Title: Drosophila melanogaster cg, Combgap, isoform L [A8DYD1]

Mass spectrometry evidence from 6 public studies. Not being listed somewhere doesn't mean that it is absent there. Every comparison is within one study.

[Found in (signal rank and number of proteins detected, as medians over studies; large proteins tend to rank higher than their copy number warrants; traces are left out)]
* head  rank 2400 of 5800 (2 studies, 2100 to 2600)
* prepupa  rank 4500 of 6900 (1 study)

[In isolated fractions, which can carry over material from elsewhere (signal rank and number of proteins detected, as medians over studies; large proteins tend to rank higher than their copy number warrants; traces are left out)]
* Kc167 cells, nucleus  rank 520 of 3600 (1 study)

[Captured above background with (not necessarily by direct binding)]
* meta-loop anchor L34_A42 DNA vs control DNA pull-down, in DNA pull-downs of in vitro assembled chromatin from Drosophila melanogaster embryo extract incubated with adult head nuclear extract: 5.8× (n=3)
* double-stranded ISD vs single-stranded ISD DNA, in nucleic acid affinity pull-downs from lysates of Drosophila melanogaster S2 cells: 10× (n=3)